**Jakmip1 (Janus kinase and microtubule-interacting protein 1), Mus musculus**

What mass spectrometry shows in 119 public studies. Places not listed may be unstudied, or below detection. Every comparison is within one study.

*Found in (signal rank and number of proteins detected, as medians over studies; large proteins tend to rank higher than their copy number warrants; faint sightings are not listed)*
mini-oocytes — #1400 of 6000 (1 study)
primary neurons — #2000 of 9200 (1 study)
astrocytes — #1800 of 6200 (1 study)
cortical neurons (Mus musculus with West Nile virus) — #1700 of 4800 (1 study)
dorsal root ganglion — #2300 of 7900 (3 studies, 2100 to 3800)
thalamus — #2600 of 8800 (1 study)
activated splenocytes — #2000 of 5000 (1 study)
naive CD4+ T cells — #1900 of 4200 (2 studies, 1700 to 2100)
intestine — #2800 of 8000 (1 study)
embryonic cerebral cortex — #2600 of 6200 (2 studies, 2100 to 3100)
dentate gyrus — #2300 of 4700 (1 study)
kidney medullary cells — #2200 of 4200 (1 study)
striatum — #2800 of 6500 (5 studies, 1700 to 4300)
bone marrow pro/pre-B cells — #2200 of 4200 (1 study)
cortical neurons — #2700 of 6000 (5 studies, 1100 to 3900)
full-grown oocytes — #2300 of 4200 (1 study)
Th17 cells — #2900 of 6000 (1 study)
hippocampus — #2900 of 6200 (10 studies, middle half 2700 to 3500)
pancreatic islets — #3400 of 8400 (3 studies, 2500 to 5000)
B cells — #3200 of 6800 (2 studies, 2200 to 4100)
CD8+ T cells — #3100 of 6600 (5 studies, 1900 to 3900)
cerebral cortex — #3300 of 6800 (7 studies, 1900 to 4300)
prefrontal cortex — #3200 of 6200 (3 studies, 3000 to 3900)
brain — #3400 of 6900 (17 studies, middle half 2200 to 3700)
dentate gyrus granule cell layer — #2500 of 3700 (1 study)
colon epithelium (Mus musculus with Citrobacter rodentium) — #3300 of 6300 (1 study)
spleen B cells — #3200 of 5900 (2 studies, 3100 to 3300)
lymph node T cells — #3500 of 7000 (1 study)
naive CD8+ T cells — #2900 of 4700 (2 studies)
midbrain — #3000 of 5100 (1 study)
cultured hippocampal neurons — #2800 of 4400 (1 study)
embryonic stem cells — #3400 of 6100 (5 studies, 3000 to 4600)
activated CD4+ T cells — #3000 of 4800 (1 study)
LM3 cells — #3400 of 5800 (1 study)
T cells — #3700 of 6800 (2 studies, 3400 to 4100)
gonadal white adipocytes — #4000 of 7600 (1 study)
Th2 cells — #3900 of 7200 (2 studies, 2900 to 4800)
MH22a cells — #3600 of 6300 (1 study)
hippocampal neurons — #4100 of 8000 (1 study)
hypothalamus — #3800 of 6600 (4 studies, 2300 to 4500)
cytotoxic T cells — #4000 of 6800 (3 studies, 3900 to 4000)
thymus — #4400 of 7900 (2 studies, 3700 to 5000)
colon epithelial cells — #4200 of 7300 (2 studies, 4100 to 4300)
CD4+ T cells — #4300 of 7400 (3 studies, 3800 to 4400)
γδT17 cells — #4000 of 6100 (1 study)
pluripotent stem cells — #4600 of 7000 (1 study)
cerebellum — #4500 of 6500 (2 studies, 4200 to 4900)
testis — #5600 of 9600 (2 studies, 5500 to 5700)
liver — #6000 of 11000 (1 study)
kidney — #6000 of 11000 (1 study)
colon — #5600 of 8800 (1 study)
forebrain — #5300 of 7600 (1 study)
BV-2 cells — #5500 of 8100 (1 study)

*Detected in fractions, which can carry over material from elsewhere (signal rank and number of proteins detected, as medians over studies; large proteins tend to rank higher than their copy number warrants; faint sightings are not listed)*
cerebral cortex, synaptoneurosomes — #2000 of 8600 (1 study)

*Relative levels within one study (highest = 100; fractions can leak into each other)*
brain 100, liver 27, kidney 26

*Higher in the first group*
2i + LIF medium vs serum + LIF medium — 46C mouse embryonic stem cells — 3.5× (n=2)
wild-type Citrobacter rodentium infection vs uninfected — intestinal epithelial cells isolated from the colon of mice — 1.4× (n=2)
4F mini-oocytes (day 21) vs in vivo fully grown oocytes — oocyte-like cells (mini-oocytes) induced in culture from mouse embryonic stem cells vs fully grown oocytes collected from ovaries of mice — 3.3× (n=3)
8F mini-oocytes (day 21) vs in vivo fully grown oocytes — oocyte-like cells (mini-oocytes) induced in culture from mouse embryonic stem cells vs fully grown oocytes collected from ovaries of mice — 3× (n=3)
E15.5 vs E14 — neocortex lysate of CD-1 mice — 8.7× (n=3)
E17 vs E15.5 — polysome fraction from neocortex of CD-1 mice — 1.8× (n=3)
postnatal day 5 vs day 2 — oocytes isolated from mouse ovaries — 2.5× (n=6)
postnatal day 10 vs day 5 — oocytes isolated from mouse ovaries — 1.6× (n=6)

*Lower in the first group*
Myc knockout vs control — splenic follicular B cells from mice, sorted and activated in culture with anti-IgM and IL-4 for 24 h — 2.8× (n=3)
LPS + IL-4 stimulation vs naive — primary B cells from mouse lymph nodes, activated in culture — 3.7× (n=3)
activated vs naive — primary B cells from mouse lymph nodes — 7.1× (n=3)
LPS and IL-4 (24 h) vs naive — CD19+ B cells sorted from lymph nodes of adult C57BL/6 mice — 3.7× (n=3)
anti-CD40 (40 h) vs naive — B cells purified from lymph nodes of adult C57BL/6 mice — 1.8× (n=3)
anti-CD40 + IL-4 (40 h) vs naive — B cells purified from lymph nodes of adult C57BL/6 mice — 3.8× (n=3)
anti-IgM (40 h) vs naive — B cells purified from lymph nodes of adult C57BL/6 mice — 3.2× (n=3)
anti-IgM + anti-CD40 (40 h) vs naive — B cells purified from lymph nodes of adult C57BL/6 mice — 5.1× (n=3); this study has 2 more such comparisons
CD3/CD28 activation for 24 h vs non-stimulated, empty vector — primary CD4+ T cells from mice transduced with an empty vector — 2.1× (n=4)
CD3/CD28 activation for 48 h vs non-stimulated, empty vector — primary CD4+ T cells from mice transduced with an empty vector — 2.9× (n=4)
CD3/CD28 stimulation for 48 h vs not stimulated, Foxk1 knockout — CD8+ T cells from wild-type mice — 3.8× (n=4)
72 h of epiblast-like cell induction vs untreated — mouse embryonic stem cells (E14TG2a) differentiated towards epiblast-like cells — quantified only in 0 min (n=4)
serum/LIF steady state vs 2iL ground state — mouse E14Tg2a embryonic stem cells — quantified only in 2iL ground state (n=3)
epiblast-like stem cells (72 h) vs 2iL ground state — mouse E14Tg2a embryonic stem cells — quantified only in 2iL ground state (n=3)
2iL to serum/LIF for 1 day vs 2iL — mouse E14Tg2a embryonic stem cells — quantified only in 2iL ground state (n=3)
2iL to serum/LIF for 3 days vs 2iL — mouse E14Tg2a embryonic stem cells — quantified only in 2iL ground state (n=3); this study has 2 more such comparisons
postnatal day 15 vs day 10 — oocytes isolated from mouse ovaries — 2.2× (n=6)
retinoic acid (36 h) vs untreated — in vitro cultured undifferentiated spermatogonia from mouse testis — 1.3× (n=3)

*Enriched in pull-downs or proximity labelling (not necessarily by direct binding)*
anti-MYT1L pull-down vs IgG control, in wild-type mice — immunoprecipitates from brain hemispheres of newborn (P0) mice — 4.4× (n=3)
anti-MYT1L pull-down vs IgG control, in homozygous Myt1l mutant mice — immunoprecipitates from brain hemispheres of newborn (P0) mice — quantified only in HOM MYT1L IP (n=3)
PSD-targeted TurboID vs no TurboID — streptavidin pull-downs from somatosensory cortex of Tlx3-Cre mice (layer 5 IT neurons) — quantified only in Tlx3 PSD (n=2)

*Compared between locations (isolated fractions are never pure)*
cerebellum vs frontal cortex — Mus musculus — 2.3× lower (n=8)
dorsal spinal cord vs dorsal root ganglia — Mus musculus — 2.5× lower (n=6)
kidney vs brain — Mus musculus — 3.9× lower (n=2)
liver vs brain — Mus musculus — 3.8× lower (n=2)

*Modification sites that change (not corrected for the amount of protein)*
S382 phosphorylation (Q8BVL9): 24 h of epiblast-like cell induction vs untreated — mouse embryonic stem cells (E14TG2a) differentiated towards epiblast-like cells — 4.2× lower (n=4)
S382 phosphorylation (Q8BVL9): 72 h of epiblast-like cell induction vs untreated — mouse embryonic stem cells (E14TG2a) differentiated towards epiblast-like cells — 9.7× lower (n=4)
S387 phosphorylation (Q8BVL9): 72 h of epiblast-like cell induction vs untreated — mouse embryonic stem cells (E14TG2a) differentiated towards epiblast-like cells — quantified only in 0 min (n=4)
T467 phosphorylation (Q8BVL9): quizartinib (1.5 h) vs untreated — mouse Ba/F3 cells expressing FLT3-ITD with the insertion in the juxtamembrane domain — 1.9× lower (n=4)
T467 and/or T470 phosphorylation (Q8BVL9): EPO vs untreated, wild-type JAK2 — mouse Ba/F3 pro-B cells expressing JAK2 — quantified only in WT untreated (n=4)
T467 and/or T470 phosphorylation (Q8BVL9): ruxolitinib and EPO vs EPO alone, wild-type JAK2 — mouse Ba/F3 pro-B cells expressing JAK2 — quantified only in WT RUX+EPO (n=4)